## Positive-mode lipids in latex of Hevea confusa (H. pauciflora variety)

Latex was tapped from seven-year-old Hevea confusa trees, a taxon treated as a variety of Hevea pauciflora, grown in a Hevea species collection in Indonesia. Lipids were extracted with chloroform and methanol and measured by reversed-phase LC-MS/MS in positive ion mode, which mainly captures neutral lipids, steryl glycosides, ceramides and galactolipids.

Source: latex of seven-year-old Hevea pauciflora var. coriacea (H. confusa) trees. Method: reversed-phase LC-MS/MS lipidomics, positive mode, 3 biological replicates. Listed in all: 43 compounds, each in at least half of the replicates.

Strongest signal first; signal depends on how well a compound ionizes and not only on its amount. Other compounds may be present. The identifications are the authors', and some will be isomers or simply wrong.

1. TG 18:1_18:1_18:2
2. TG 18:1_18:2_18:2
3. TG 18:2_18:2_18:2
4. ASG 29:1;O;Hex;FA 18:0
5. TG 18:0_18:1_18:2
6. ASG 29:1;O;Hex;FA 20:0
7. TG 16:0_18:2_18:2
8. ASG 29:1;O;Hex;FA 18:2
9. ASG 29:1;O;Hex;FA 18:1
10. TG 16:0_18:1_18:2
11. TG 20:0_18:1_18:2
12. ASG 29:1;O;Hex;FA 20:2
13. TG 16:0_18:1_18:1
14. Cer 18:0;O3/24:0;O
15. TG 18:0_18:1_18:1
16. TG 18:2_18:2_18:3
17. HexCer 18:1;O3/24:0;(2OH)
18. TG 20:0_18:1_18:1
19. DGDG 18:0_18:2
20. Cer 18:1;O3/24:0;(2OH)
21. DGDG 18:0_18:1
22. HexCer 18:2;O2/18:0;O
23. DGDG 18:1_18:2
24. ASG 29:1;O;Hex;FA 20:4
25. Cer 18:0;O3/23:0;O
26. HexCer 18:1;O3/26:0;(2OH)
27. Cer 18:0;O3/25:0;(2OH)
28. HexCer 18:1;O3/25:0;(2OH)
29. HexCer 18:1;O3/23:0;(2OH)
30. DG 18:0_18:2
31. HexCer 18:2;O2/24:0;O
32. Cer 18:1;O3/23:0;(2OH)
33. ASG 29:2;O;Hex;FA 18:2
34. ASG 29:1;O;Hex;FA 18:3
35. DGDG 18:2_18:2
36. Cer 18:1;O3/22:0;(2OH)
37. ASG 29:1;O;Hex;FA 22:2
38. HexCer 18:2;O2/16:0;O
39. DGGA 18:2_18:2
40. HexCer 18:2;O2/20:0;O
41. ST 29:1;O
42. DG 18:1_18:2
43. DG 18:0_18:1

Oleate- and linoleate-rich triacylglycerols top the list, followed by acylated hexosyl sitosterols. Digalactosyldiacylglycerols, galactolipids usually tied to plastid membranes, are detected here at low levels.